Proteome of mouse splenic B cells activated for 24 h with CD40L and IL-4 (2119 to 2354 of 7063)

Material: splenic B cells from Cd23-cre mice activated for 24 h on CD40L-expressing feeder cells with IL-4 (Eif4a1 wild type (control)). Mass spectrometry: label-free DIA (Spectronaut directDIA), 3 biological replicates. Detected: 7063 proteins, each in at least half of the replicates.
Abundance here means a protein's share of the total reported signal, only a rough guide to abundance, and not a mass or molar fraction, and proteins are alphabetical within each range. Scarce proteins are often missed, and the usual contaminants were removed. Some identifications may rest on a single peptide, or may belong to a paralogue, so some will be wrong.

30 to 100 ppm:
Acbd3
Ada
Ago1
Aldh3a2
Arih1
Arl8b
Armc10
Ascc3
Atad1
Atp5pf
Bak1
Bnip1
Bptf
Brd2
Ccdc22
Ccdc47
Cdipt
Cdk1
Celf1
Ciapin1
Clip1
Cnot9
Cops7a
Ctcf
Dcaf1
Derl1
Dhrs4
Eif4g3
Etfdh
Fcrla
Ghitm
Gnai3
Hmbs
Hmgcr
Htatsf1
Isg20l2
Kat7
Kdm3b
Klc1
Lrch4
Lsm12
Lypla1
Mesd
Mms19
Mtarc2
Mtpn
Naxe
Ncstn
Ndufa2
Ndufb5
Nfrkb
Nmi
Nol9
Nras
Nudcd3
Nup43
Osbp
Pacs1
Parp3
Parp9
Parvg
Paxbp1
Pcmt1
Picalm
Ppp2r1b
Ppp4r2
Psmd9
Psmg2
Qrich1
Ric8a
Rps6ka3
Rrp15
Rrp7a
Scaf8
Scamp3
Sec63
Sgta
Skic2
Snx27
Supv3l1
Tax1bp1
Tinf2
Tmed5
Tmem109
Tsg101
Tuba1c
Ube4b
Ubqln2
Ubxn4
Ufm1
Usp36
Vps33b
Vps36
Vti1b
Washc5
Wdhd1
Wdr4
Wdr55

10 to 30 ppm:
Acap1
Acsl4
Ado
Akap12
Akr7a2
Ankrd17
Arglu1
Arhgef7
Armc8
Asl
Atg3
Atp6v1h
Bcl10
Bod1l
Bpnt1
Ccdc12
Ccz1
Cd47
Cdc23
Cdk9
Cggbp1
Cnot10
Csnk2a2
Cstb
Ddx3y
Decr1
Dennd4a
Dip2b
Dr1
Ebf1
Edc3
Ensa
Ep400
Esyt2
Exoc4
Fabp5
Fgd2
Fkbp2
Fkbp5
Foxk2
Fsaf1
Fto
Fubp3
Gimap8
Gpkow
Gtf2e2
Gtf3c1
Hdac2
Heatr5b
Hsd17b11
Hvcn1
Inf2
Ints5
Ints6
Ints9
Isoc1
Isy1
Kif11
Kpna4
Llph
Ltv1
Mark2
Mbd3
Memo1
Mia2
Mia3
Mphosph8
Mrpl21
Mrpl4
Mrps30
Msra
Mtor
Nbas
Ncbp2
Ncln
Ndufa12
Ndufa7
Ndufb7
Nipsnap3b
Nsa2
Nsun5
Nudcd2
Otud4
Parn
Pcf11
Pdk3
Pfdn4
Pfdn5
Pgp
Pgrmc1
Pgrmc2
Phf6
Pigs
Pik3c3
Plekha2
Pola2
Polr2g
Pom121
Ppil2
Prdx4
Prkaa1
Prkca
Prpf38a
Prpsap1
Prrc1
Psmb9
Ptpn23
Qki
Rab3gap1
Rab3gap2
Rapgef6
Riox1
Ripk3
Rwdd1
Seh1l
Sfxn3
Smap
Syne3
Tbrg4
Tjap1
Tmem123
Tmem214
Trmt1l
Ttll12
Txndc17
Txndc9
Uap1l1
Unc93b1
Upf2
Usp47
Vcpip1
Vps11
Vps16
Wdr6
Wdr70
Ylpm1
Znf622
Zwint